## Metabolites in blood serum of wild summer juvenile Eurasian common shrews (Sorex araneus)

Blood was taken from wild Eurasian common shrews trapped in southern Germany as juveniles in summer, before their seasonal winter shrinking. These shrews stay active through winter and temporarily reduce body and organ size, including the brain, in a cycle called Dehnel's phenomenon. The blood was allowed to clot, so the fluid analysed is serum. Metabolites were extracted with cold methanol and measured by reversed-phase liquid chromatography–mass spectrometry in negative ion mode, which favours organic acids and other anions.

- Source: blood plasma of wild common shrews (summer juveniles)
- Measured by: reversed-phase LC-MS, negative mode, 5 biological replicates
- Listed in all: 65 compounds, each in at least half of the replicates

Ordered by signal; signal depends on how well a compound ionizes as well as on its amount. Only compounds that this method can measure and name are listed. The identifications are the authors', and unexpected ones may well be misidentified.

Lactic acid; Succinic acid; Citric acid; Glutamine; Isocitric acid; Galactonic acid; Glutamic acid; Tryptophan; Pyroglutamic acid; Uric acid; Hypoxanthine; Threonic acid; Arginine; Pyruvic acid; 3-Hydroxybutyric acid; Threonine; 4-Hydroxybenzaldehyde; Dodecanedioic acid; 4-Methyl-2-oxovaleric acid; Ascorbic acid 2-sulfate; Adipic acid; Creatine; 3-Hydroxydecanoic acid; 4-Indolecarbaldehyde; Sebacic acid; Tetradecanedioic acid.
Serine; 2-Hydroxybutyric acid; Glutaric acid; 2-Hydroxyisocaproic acid; Asparagine; Pentose; S1P; Hexadecanedioic acid; IMP; Hexanoylglycine; TXB2; Lysine; Glyceric acid; 2-Hydroxyoctanoic acid; Glycolic acid; Fumaric acid; Proline; 3-Hydroxymyristic acid; 4-Hydroxyphenyllactic acid; Ribulose 5-phosphate; Glycine; N-Acetylphenylalanine; UMP; Docosapentaenoic acid; Guanosine; N-Acetylaspartic acid.
2-Aminoadipic acid; 3-Methylglutaconic acid; 5-Hydroxytryptophan; Carnosine; N-Acetylneuraminic acid; Nicotinuric acid; Homoarginine; N-Acetyltryptophan; Hippuric acid; 3-Chlorotyrosine; Cystine; Tryptamine; Tauro-beta-muricholic acid or Tauro-alpha-muricholic acid.

Lactic acid gives by far the largest share of the summed signal, followed by the citric acid cycle intermediates succinate, citrate and isocitrate and by glutamine and glutamate. Serum stood for 15 minutes before centrifugation, and blood cells keep making lactate during that time, so lactate may read higher than it was in circulating blood.